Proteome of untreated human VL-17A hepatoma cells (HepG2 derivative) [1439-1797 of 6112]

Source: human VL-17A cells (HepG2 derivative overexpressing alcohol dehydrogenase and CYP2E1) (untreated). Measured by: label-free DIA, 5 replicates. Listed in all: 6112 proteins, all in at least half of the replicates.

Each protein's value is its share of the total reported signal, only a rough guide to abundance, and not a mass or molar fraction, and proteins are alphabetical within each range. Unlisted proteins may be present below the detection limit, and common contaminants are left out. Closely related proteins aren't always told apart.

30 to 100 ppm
- AAK1 AP2-associated protein kinase 1 [Q2M2I8]
- AATF Protein AATF [Q9NY61]
- ABCE1 ATP-binding cassette sub-family E member 1 [P61221]
- ABCF2 ATP-binding cassette sub-family F member 2 [Q9UG63]
- ABI1 Abl interactor 1 [Q8IZP0]
- ABLIM1 Actin-binding LIM protein 1 [O14639]
- ACOT13 Acyl-coenzyme A thioesterase 13 [Q9NPJ3]
- ACSF2 Medium-chain acyl-CoA ligase ACSF2, mitochondrial [Q96CM8]
- ACSL1 Long-chain-fatty-acid--CoA ligase 1 [P33121]
- ACSL5 Long-chain-fatty-acid--CoA ligase 5 [Q9ULC5]
- ACTR2 Actin-related protein 2 [P61160]
- ACYP2 Acylphosphatase-2 [P14621]
- ADD1 Alpha-adducin [P35611]
- AFDN Afadin [P55196]
- AGA N(4)-(beta-N-acetylglucosaminyl)-L-asparaginase [P20933]
- AGFG2 Arf-GAP domain and FG repeat-containing protein 2 [O95081]
- AKAP8L A-kinase anchor protein 8-like [Q9ULX6]
- ALDH5A1 Succinate-semialdehyde dehydrogenase, mitochondrial [P51649]
- AMPD2 AMP deaminase 2 [Q01433]
- AMT Aminomethyltransferase, mitochondrial [P48728]
- ANPEP Aminopeptidase N [P15144]
- AP1M1 AP-1 complex subunit mu-1 [Q9BXS5]
- AP2B1 AP-2 complex subunit beta [P63010]
- AP2M1 AP-2 complex subunit mu [Q96CW1]
- AP2S1 AP-2 complex subunit sigma [P53680]
- APLP2 Amyloid beta precursor like protein 2 [Q06481]
- ARF1 ADP-ribosylation factor 1 [P84077]
- ARHGAP18 Rho GTPase-activating protein 18 [Q8N392]
- ARHGEF12 Rho guanine nucleotide exchange factor 12 [Q9NZN5]
- ARL3 ADP-ribosylation factor-like protein 3 [P36405]
- ATP5IF1 ATPase inhibitor, mitochondrial [Q9UII2]
- AUP1 Lipid droplet-regulating VLDL assembly factor AUP1 [Q9Y679]
- BABAM2 BRISC and BRCA1-A complex member 2 [Q9NXR7]
- BAG3 BAG family molecular chaperone regulator 3 [O95817]
- BANF1 Barrier-to-autointegration factor [O75531]
- BCKDK Branched-chain alpha-ketoacid dehydrogenase kinase [O14874]
- BMS1 Ribosome biogenesis protein BMS1 homolog [Q14692]
- BOLA1 BolA-like protein 1 [Q9Y3E2]
- BPNT1 3'(2'),5'-bisphosphate nucleotidase 1 [O95861]
- BRD4 Bromodomain-containing protein 4 [O60885]
- BRK1 Protein BRICK1 [Q8WUW1]
- C11orf54 Ester hydrolase C11orf54 [Q9H0W9]
- C11orf98 Uncharacterized protein C11orf98 [E9PRG8]
- CAD Multifunctional protein CAD [P27708]
- CADM4 Cell adhesion molecule 4 [Q8NFZ8]
- CALD1 Caldesmon [Q05682]
- CBX4 E3 SUMO-protein ligase CBX4 [O00257]
- CCDC137 Coiled-coil domain-containing protein 137 [Q6PK04]
- CCNY Cyclin-Y [Q8ND76]
- CD59 CD59 glycoprotein [P13987]
- CDK9 Cyclin-dependent kinase 9 [P50750]
- CDKN1A Cyclin-dependent kinase inhibitor 1 [P38936]
- CEACAM1 Cell adhesion molecule CEACAM1 [P13688]
- CES1 Liver carboxylesterase 1 [P23141]
- CHD1L Chromodomain-helicase-DNA-binding protein 1-like [Q86WJ1]
- CHMP1B Charged multivesicular body protein 1b [Q7LBR1]
- CHMP4A Charged multivesicular body protein 4a [Q9BY43]
- CLUH Clustered mitochondria protein homolog [O75153]
- CMC1 COX assembly mitochondrial protein homolog [Q7Z7K0]
- CNDP2 Cytosolic non-specific dipeptidase [Q96KP4]
- CNN3 Calponin-3 [Q15417]
- COA3 Cytochrome c oxidase assembly factor 3 homolog, mitochondrial [Q9Y2R0]
- COBLL1 Cordon-bleu protein-like 1 [Q53SF7]
- COPZ1 Coatomer subunit zeta-1 [P61923]
- CPOX Oxygen-dependent coproporphyrinogen-III oxidase, mitochondrial [P36551]
- CPQ Carboxypeptidase Q [Q9Y646]
- CPVL Probable serine carboxypeptidase CPVL [Q9H3G5]
- CSDE1 Cold shock domain-containing protein E1 [O75534]
- CSNK1A1 Casein kinase I isoform alpha [P48729]
- CSRP1 Cysteine and glycine-rich protein 1 [P21291]
- CTNNA1 Catenin alpha-1 [P35221]
- CTSA Lysosomal protective protein [P10619]
- CYB5B Cytochrome b5 type B [O43169]
- CZIB CXXC motif containing zinc binding protein [Q9NWV4]
- DAPK3 Death-associated protein kinase 3 [O43293]
- DCAF13 DDB1- and CUL4-associated factor 13 [Q9NV06]
- DCK Deoxycytidine kinase [P27707]
- DCTN3 Dynactin subunit 3 [O75935]
- DDB1 DNA damage-binding protein 1 [Q16531]
- DDX23 Probable ATP-dependent RNA helicase DDX23 [Q9BUQ8]
- DDX52 Probable ATP-dependent RNA helicase DDX52 [Q9Y2R4]
- DDX56 Probable ATP-dependent RNA helicase DDX56 [Q9NY93]
- DHX16 Pre-mRNA-splicing factor ATP-dependent RNA helicase DHX16 [O60231]
- DMTN Dematin [Q08495]
- DNAJA3 DnaJ homolog subfamily A member 3, mitochondrial [Q96EY1]
- DNAJC11 DnaJ homolog subfamily C member 11 [Q9NVH1]
- DNAJC2 DnaJ homolog subfamily C member 2 [Q99543]
- DNASE2 Deoxyribonuclease-2-alpha [O00115]
- DNM3 Dynamin-3 [Q9UQ16]
- DNTTIP2 Deoxynucleotidyltransferase terminal-interacting protein 2 [Q5QJE6]
- DOHH Deoxyhypusine hydroxylase [Q9BU89]
- DRAP1 Dr1-associated corepressor [Q14919]
- DRG1 Developmentally-regulated GTP-binding protein 1 [Q9Y295]
- DSG2 Desmoglein-2 [Q14126]
- DUSP3 Dual specificity protein phosphatase 3 [P51452]
- DUSP9 Dual specificity protein phosphatase 9 [Q99956]
- ECHDC1 Ethylmalonyl-CoA decarboxylase [Q9NTX5]
- EFTUD2 116 kDa U5 small nuclear ribonucleoprotein component [Q15029]
- EI24 Etoposide-induced protein 2.4 homolog [O14681]
- EIF3D Eukaryotic translation initiation factor 3 subunit D [O15371]
- ELP3 Elongator complex protein 3 [Q9H9T3]
- EPS15L1 Epidermal growth factor receptor substrate 15-like 1 [Q9UBC2]
- ESF1 ESF1 homolog [Q9H501]
- FABP3 Fatty acid-binding protein, heart [P05413]
- FAHD2A Oxaloacetate tautomerase FAHD2A, mitochondrial [Q96GK7]
- FAM120A Constitutive coactivator of PPAR-gamma-like protein 1 [Q9NZB2]
- FAM171A1 Protein FAM171A1 [Q5VUB5]
- FAM98A Protein FAM98A [Q8NCA5]
- FCF1 rRNA-processing protein FCF1 homolog [Q9Y324]
- FHL2 Four and a half LIM domains protein 2 [Q14192]
- FMO5 Flavin-containing monooxygenase 5 [P49326]
- FN3K Fructosamine-3-kinase [Q9H479]
- FTH1 Ferritin heavy chain [P02794]
- GALM Galactose mutarotase [Q96C23]
- GATAD2A Transcriptional repressor p66-alpha [Q86YP4]
- GFM1 Elongation factor G, mitochondrial [Q96RP9]
- GIGYF2 GRB10-interacting GYF protein 2 [Q6Y7W6]
- GIPC2 PDZ domain-containing protein GIPC2 [Q8TF65]
- GIT2 ARF GTPase-activating protein GIT2 [Q14161]
- GLS Glutaminase kidney isoform, mitochondrial [O94925]
- GLYR1 Cytokine-like nuclear factor N-PAC [Q49A26]
- GMFB Glia maturation factor beta [P60983]
- GMPS GMP synthase [glutamine-hydrolyzing] [P49915]
- GNA13 Guanine nucleotide-binding protein subunit alpha-13 [Q14344]
- GNL1 Guanine nucleotide-binding protein-like 1 [P36915]
- GPS1 COP9 signalosome complex subunit 1 [Q13098]
- GRHPR Glyoxylate reductase/hydroxypyruvate reductase [Q9UBQ7]
- GRIPAP1 GRIP1-associated protein 1 [Q4V328]
- GSTA1 Glutathione S-transferase A1 [P08263]
- GTF2A1 Transcription initiation factor IIA subunit 1 [P52655]
- GTPBP4 GTP-binding protein 4 [Q9BZE4]
- H1-10 Histone H1.10 [Q92522]
- HEBP1 Heme-binding protein 1 [Q9NRV9]
- HIF1AN Hypoxia-inducible factor 1-alpha inhibitor [Q9NWT6]
- HK1 Hexokinase-1 [P19367]
- HLA-A HLA class I histocompatibility antigen, A alpha chain [P04439]
- HMBS Porphobilinogen deaminase [P08397]
- HMMR Hyaluronan mediated motility receptor [O75330]
- HMOX2 Heme oxygenase 2 [P30519]
- HNRNPH3 Heterogeneous nuclear ribonucleoprotein H3 [P31942]
- HUWE1 E3 ubiquitin-protein ligase HUWE1 [Q7Z6Z7]
- IARS1 Isoleucine--tRNA ligase, cytoplasmic [P41252]
- IDH3A Isocitrate dehydrogenase [NAD] subunit alpha, mitochondrial [P50213]
- IGBP1 Immunoglobulin-binding protein 1 [P78318]
- IKBIP Inhibitor of nuclear factor kappa-B kinase-interacting protein [Q70UQ0]
- IPO4 Importin-4 [Q8TEX9]
- IQGAP1 Ras GTPase-activating-like protein IQGAP1 [P46940]
- IRF2BPL Probable E3 ubiquitin-protein ligase IRF2BPL [Q9H1B7]
- IRGQ Immunity-related GTPase family Q protein [Q8WZA9]
- ITSN1 Intersectin-1 [Q15811]
- IVD Isovaleryl-CoA dehydrogenase, mitochondrial [P26440]
- KANK1 KN motif and ankyrin repeat domain-containing protein 1 [Q14678]
- KHDRBS3 KH domain-containing, RNA-binding, signal transduction-associated protein 3 [O75525]
- KIAA1217 Sickle tail protein homolog [Q5T5P2]
- KLC1 Kinesin light chain 1 [Q07866]
- KLC2 Kinesin light chain 2 [Q9H0B6]
- LAMTOR1 Ragulator complex protein LAMTOR1 [Q6IAA8]
- LBR Delta(14)-sterol reductase LBR [Q14739]
- LIG3 DNA ligase 3 [P49916]
- LIMA1 LIM domain and actin-binding protein 1 [Q9UHB6]
- LLPH Protein LLP homolog [Q9BRT6]
- LPP Lipoma-preferred partner [Q93052]
- LYRM4 LYR motif-containing protein 4 [Q9HD34]
- MAD1L1 Mitotic spindle assembly checkpoint protein MAD1 [Q9Y6D9]
- MAP2K1 Dual specificity mitogen-activated protein kinase kinase 1 [Q02750]
- MAP7D2 MAP7 domain-containing protein 2 [Q96T17]
- MARK2 Serine/threonine-protein kinase MARK2 [Q7KZI7]
- MAVS Mitochondrial antiviral-signaling protein [Q7Z434]
- MBNL1 Muscleblind-like protein 1 [Q9NR56]
- MCAT Malonyl-CoA-acyl carrier protein transacylase, mitochondrial [Q8IVS2]
- MCM2 DNA replication licensing factor MCM2 [P49736]
- MCM4 DNA replication licensing factor MCM4 [P33991]
- MEA1 Male-enhanced antigen 1 [Q16626]
- MERTK Tyrosine-protein kinase Mer [Q12866]
- MGME1 Mitochondrial genome maintenance exonuclease 1 [Q9BQP7]
- MIA3 Transport and Golgi organization protein 1 homolog [Q5JRA6]
- MRE11 Double-strand break repair protein MRE11 [P49959]
- MRPL1 Large ribosomal subunit protein uL1m [Q9BYD6]
- MRPL18 Large ribosomal subunit protein uL18m [Q9H0U6]
- MRPL22 Large ribosomal subunit protein uL22m [Q9NWU5]
- MRPL24 Large ribosomal subunit protein uL24m [Q96A35]
- MRPL4 Large ribosomal subunit protein uL4m [Q9BYD3]
- MRPL51 Large ribosomal subunit protein mL51 [Q4U2R6]
- MRPS15 Small ribosomal subunit protein uS15m [P82914]
- MRPS18B Small ribosomal subunit protein mS40 [Q9Y676]
- MRPS34 Small ribosomal subunit protein mS34 [P82930]
- MRPS5 Small ribosomal subunit protein uS5m [P82675]
- MRPS6 Small ribosomal subunit protein bS6m [P82932]
- MSH2 DNA mismatch repair protein Msh2 [P43246]
- MTHFD2 Bifunctional methylenetetrahydrofolate dehydrogenase/cyclohydrolase, mitochondrial [P13995]
- MTMR12 Myotubularin-related protein 12 [Q9C0I1]
- MTREX Exosome RNA helicase MTR4 [P42285]
- MYH6 Myosin-6 [P13533]
- MYO6 Unconventional myosin-VI [Q9UM54]
- NAGPA N-acetylglucosamine-1-phosphodiester alpha-N-acetylglucosaminidase [Q9UK23]
- NAMPT Nicotinamide phosphoribosyltransferase [P43490]
- NAPG Gamma-soluble NSF attachment protein [Q99747]
- NCBP2 Nuclear cap-binding protein subunit 2 [P52298]
- NDUFS7 NADH dehydrogenase [ubiquinone] iron-sulfur protein 7, mitochondrial [O75251]
- NHP2 H/ACA ribonucleoprotein complex subunit 2 [Q9NX24]
- NIFK MKI67 FHA domain-interacting nucleolar phosphoprotein [Q9BYG3]
- NKRF NF-kappa-B-repressing factor [O15226]
- NOC3L Nucleolar complex protein 3 homolog [Q8WTT2]
- NOP10 H/ACA ribonucleoprotein complex subunit 3 [Q9NPE3]
- NQO2 Ribosyldihydronicotinamide dehydrogenase [quinone] [P16083]
- NRBF2 Nuclear receptor-binding factor 2 [Q96F24]
- NRF1 Nuclear respiratory factor 1 [Q16656]
- NTAN1 Protein N-terminal asparagine amidohydrolase [Q96AB6]
- NTMT1 N-terminal Xaa-Pro-Lys N-methyltransferase 1 [Q9BV86]
- NUCB2 Nucleobindin-2 [P80303]
- NUDCD1 NudC domain-containing protein 1 [Q96RS6]
- NUP153 Nuclear pore complex protein Nup153 [P49790]
- NUP155 Nuclear pore complex protein Nup155 [O75694]
- NUP50 Nuclear pore complex protein Nup50 [Q9UKX7]
- NXF1 Nuclear RNA export factor 1 [Q9UBU9]
- OXA1L Mitochondrial inner membrane protein OXA1L [Q15070]
- P3H1 Prolyl 3-hydroxylase 1 [Q32P28]
- PACSIN3 Protein kinase C and casein kinase substrate in neurons protein 3 [Q9UKS6]
- PAICS Bifunctional phosphoribosylaminoimidazole carboxylase/phosphoribosylaminoimidazole succinocarboxamide synthetase [P22234]
- PALLD Palladin [Q8WX93]
- PAPSS2 Bifunctional 3'-phosphoadenosine 5'-phosphosulfate synthase 2 [O95340]
- PBDC1 Protein PBDC1 [Q9BVG4]
- PBXIP1 Pre-B-cell leukemia transcription factor-interacting protein 1 [Q96AQ6]
- PCCA Propionyl-CoA carboxylase alpha chain, mitochondrial [P05165]
- PCLAF PCNA-associated factor [Q15004]
- PCYOX1 Prenylcysteine oxidase 1 [Q9UHG3]
- PCYT1A Choline-phosphate cytidylyltransferase A [P49585]
- PDE12 2',5'-phosphodiesterase 12 [Q6L8Q7]
- PDS5B Sister chromatid cohesion protein PDS5 homolog B [Q9NTI5]
- PDXK Pyridoxal kinase [O00764]
- PKP3 Plakophilin-3 [Q9Y446]
- PLGRKT Plasminogen receptor (KT) [Q9HBL7]
- PLS1 Plastin-1 [Q14651]
- PLXNB2 Plexin-B2 [O15031]
- PMPCB Mitochondrial-processing peptidase subunit beta [O75439]
- POLR2C DNA-directed RNA polymerase II subunit RPB3 [P19387]
- POLR2D DNA-directed RNA polymerase II subunit RPB4 [O15514]
- POLR2I DNA-directed RNA polymerase II subunit RPB9 [P36954]
- POLR2L DNA-directed RNA polymerases I, II, and III subunit RPABC5 [P62875]
- POLR3D DNA-directed RNA polymerase III subunit RPC4 [P05423]
- PPCS Phosphopantothenate--cysteine ligase [Q9HAB8]
- PPIE Peptidyl-prolyl cis-trans isomerase E [Q9UNP9]
- PPM1B Protein phosphatase 1B [O75688]
- PPP1CA Serine/threonine-protein phosphatase PP1-alpha catalytic subunit [P62136]
- PPP4R1 Serine/threonine-protein phosphatase 4 regulatory subunit 1 [Q8TF05]
- PRKCA Protein kinase C alpha type [P17252]
- PROX1 Prospero homeobox protein 1 [Q92786]
- PRPF40A Pre-mRNA-processing factor 40 homolog A [O75400]
- PSMB2 Proteasome subunit beta type-2 [P49721]
- PSMD5 26S proteasome non-ATPase regulatory subunit 5 [Q16401]
- PSMG2 Proteasome assembly chaperone 2 [Q969U7]
- PTK7 Inactive tyrosine-protein kinase 7 [Q13308]
- PTTG1IP Pituitary tumor-transforming gene 1 protein-interacting protein [P53801]
- PUDP Pseudouridine-5'-phosphatase [Q08623]
- PUM1 Pumilio homolog 1 [Q14671]
- PURA Transcriptional activator protein Pur-alpha [Q00577]
- QNG1 Queuosine 5'-phosphate N-glycosylase/hydrolase [Q5T6V5]
- RAB13 Ras-related protein Rab-13 [P51153]
- RAB18 Ras-related protein Rab-18 [Q9NP72]
- RAB8A Ras-related protein Rab-8A [P61006]
- RANGAP1 Ran GTPase-activating protein 1 [P46060]
- RBM12B RNA-binding protein 12B [Q8IXT5]
- RBM15B Putative RNA-binding protein 15B [Q8NDT2]
- RBM22 Pre-mRNA-splicing factor RBM22 [Q9NW64]
- RBMXL1 RNA binding motif protein, X-linked-like-1 [Q96E39]
- RBPMS RNA-binding protein with multiple splicing [Q93062]
- RCN1 Reticulocalbin-1 [Q15293]
- RCOR1 REST corepressor 1 [Q9UKL0]
- RDH14 Retinol dehydrogenase 14 [Q9HBH5]
- RHBDF2 Inactive rhomboid protein 2 [Q6PJF5]
- RHOT1 Mitochondrial Rho GTPase 1 [Q8IXI2]
- RING1 E3 ubiquitin-protein ligase RING1 [Q06587]
- RNF149 E3 ubiquitin-protein ligase RNF149 [Q8NC42]
- ROCK1 Rho-associated protein kinase 1 [Q13464]
- ROCK2 Rho-associated protein kinase 2 [O75116]
- RPL37 Large ribosomal subunit protein eL37 [P61927]
- RPN2 Dolichyl-diphosphooligosaccharide--protein glycosyltransferase subunit 2 [P04844]
- RTKN Rhotekin [Q9BST9]
- RTN4IP1 NAD(P)H oxidoreductase RTN4IP1, mitochondrial [Q8WWV3]
- SCCPDH Saccharopine dehydrogenase-like oxidoreductase [Q8NBX0]
- SCO2 Protein SCO2 homolog, mitochondrial [O43819]
- SCRIB Protein scribble homolog [Q14160]
- SDF2 Stromal cell-derived factor 2 [Q99470]
- SERBP1 SERPINE1 mRNA-binding protein 1 [Q8NC51]
- SERPINB6 Serpin B6 [P35237]
- SF3B3 Splicing factor 3B subunit 3 [Q15393]
- SF3B5 Splicing factor 3B subunit 5 [Q9BWJ5]
- SGTA Small glutamine-rich tetratricopeptide repeat-containing protein alpha [O43765]
- SH3KBP1 SH3 domain-containing kinase-binding protein 1 [Q96B97]
- SLC25A1 Tricarboxylate transport protein, mitochondrial [P53007]
- SLTM SAFB-like transcription modulator [Q9NWH9]
- SMC2 Structural maintenance of chromosomes protein 2 [O95347]
- SMS Spermine synthase [P52788]
- SMU1 WD40 repeat-containing protein SMU1 [Q2TAY7]
- SNAP23 Synaptosomal-associated protein 23 [O00161]
- SNRPB2 U2 small nuclear ribonucleoprotein B'' [P08579]
- SNX6 Sorting nexin-6 [Q9UNH7]
- SORBS1 Sorbin and SH3 domain-containing protein 1 [Q9BX66]
- SPAG7 Sperm-associated antigen 7 [O75391]
- SQOR Sulfide:quinone oxidoreductase, mitochondrial [Q9Y6N5]
- SSRP1 FACT complex subunit SSRP1 [Q08945]
- STAM Signal transducing adapter molecule 1 [Q92783]
- STUB1 E3 ubiquitin-protein ligase CHIP [Q9UNE7]
- STXBP4 Syntaxin-binding protein 4 [Q6ZWJ1]
- SUCLG2 Succinate--CoA ligase [GDP-forming] subunit beta, mitochondrial [Q96I99]
- SUPT5H Transcription elongation factor SPT5 [O00267]
- TAGLN Transgelin [Q01995]
- TAGLN2 Transgelin-2 [P37802]
- TBC1D20 TBC1 domain family member 20 [Q96BZ9]
- TBRG4 FAST kinase domain-containing protein 4 [Q969Z0]
- TFB1M Dimethyladenosine transferase 1, mitochondrial [Q8WVM0]
- THBS1 Thrombospondin-1 [P07996]
- THOC7 THO complex subunit 7 [Q6I9Y2]
- TIMM10 Mitochondrial import inner membrane translocase subunit Tim10 [P62072]
- TIMM50 Mitochondrial import inner membrane translocase subunit TIM50 [Q3ZCQ8]
- TMED5 Transmembrane emp24 domain-containing protein 5 [Q9Y3A6]
- TMEM209 Transmembrane protein 209 [Q96SK2]
- TOMM6 Mitochondrial import receptor subunit TOM6 homolog [Q96B49]
- TOX4 TOX high mobility group box family member 4 [O94842]
- TRA2B Transformer-2 protein homolog beta [P62995]
- TRAPPC3 Trafficking protein particle complex subunit 3 [O43617]
- TRIP4 Activating signal cointegrator 1 [Q15650]
- TRMT1 tRNA (guanine(26)-N(2))-dimethyltransferase [Q9NXH9]
- TRMT10C tRNA methyltransferase 10 homolog C [Q7L0Y3]
- TSFM Elongation factor Ts, mitochondrial [P43897]
- TSR1 Pre-rRNA-processing protein TSR1 homolog [Q2NL82]
- TSR2 Pre-rRNA-processing protein TSR2 homolog [Q969E8]
- TTC17 Tetratricopeptide repeat protein 17 [Q96AE7]
- TXLNG Gamma-taxilin [Q9NUQ3]
- TXNRD1 Thioredoxin reductase 1, cytoplasmic [Q16881]
- TXNRD2 Thioredoxin reductase 2, mitochondrial [Q9NNW7]
- UBA6 Ubiquitin-like modifier-activating enzyme 6 [A0AVT1]
- UBE2Z Ubiquitin-conjugating enzyme E2 Z [Q9H832]
- UBFD1 Ubiquitin domain-containing protein UBFD1 [O14562]
- UBLCP1 Ubiquitin-like domain-containing CTD phosphatase 1 [Q8WVY7]
- UFL1 E3 UFM1-protein ligase 1 [O94874]
- UFM1 Ubiquitin-fold modifier 1 [P61960]
- UGT1A9/UGT1A6/UGT1A1/… UDP-glucuronosyltransferase 1A9 [O60656]
- UMPS Uridine 5'-monophosphate synthase [P11172]
- UQCC6 Ubiquinol-cytochrome c reductase complex assembly factor 6 [Q69YU5]
- UQCRC2 Cytochrome b-c1 complex subunit 2, mitochondrial [P22695]
- UQCRQ Cytochrome b-c1 complex subunit 8 [O14949]
- USE1 Vesicle transport protein USE1 [Q9NZ43]
- USP10 Ubiquitin carboxyl-terminal hydrolase 10 [Q14694]
- USP14 Ubiquitin carboxyl-terminal hydrolase 14 [P54578]
- USP8 Ubiquitin carboxyl-terminal hydrolase 8 [P40818]
- UTRN Utrophin [P46939]
- VAMP3 Vesicle-associated membrane protein 3 [Q15836]
- WASF2 Actin-binding protein WASF2 [Q9Y6W5]
- WASHC3 WASH complex subunit 3 [Q9Y3C0]
- WDR37 WD repeat-containing protein 37 [Q9Y2I8]
- WIPF2 WAS/WASL-interacting protein family member 2 [Q8TF74]
- WTAP Pre-mRNA-splicing regulator WTAP [Q15007]
- XRCC1 DNA repair protein XRCC1 [P18887]
- YTHDF2 YTH domain-containing family protein 2 [Q9Y5A9]
- YWHAH 14-3-3 protein eta [Q04917]
- ZC3HAV1 Zinc finger CCCH-type antiviral protein 1 [Q7Z2W4]
- ZNF326 DBIRD complex subunit ZNF326 [Q5BKZ1]
- ZPR1 Zinc finger protein ZPR1 [O75312]